**Compounds identified in raw Thai eggplant (Solanum melongena) fruit**

Whole raw Thai eggplant fruit was extracted with ethanol as part of a broad survey of fruits, vegetables and prepared foods. The extract was analysed by reversed-phase liquid chromatography with tandem mass spectrometry in positive ion mode. Compounds were named by matching fragmentation spectra to reference libraries, so only a small fraction of the fruit's metabolites is represented.

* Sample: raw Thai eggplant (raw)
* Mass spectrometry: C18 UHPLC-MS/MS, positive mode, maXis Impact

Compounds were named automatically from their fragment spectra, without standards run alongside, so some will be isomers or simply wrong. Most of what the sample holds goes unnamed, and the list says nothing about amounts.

* 1-beta-D-Glucopyranosyl-tryptophan
* Dicaffeoylspermidine
* Feruloylputrescine
* N6-Threonylcarbamoyladenosine
* Solasodine
* Tryptophan
* Tyrosine

Solasodine is the steroidal glycoalkaloid aglycone characteristic of eggplant and related Solanum species. Dicaffeoylspermidine and feruloylputrescine are hydroxycinnamic acid amides of polyamines, a class well known in eggplant fruit.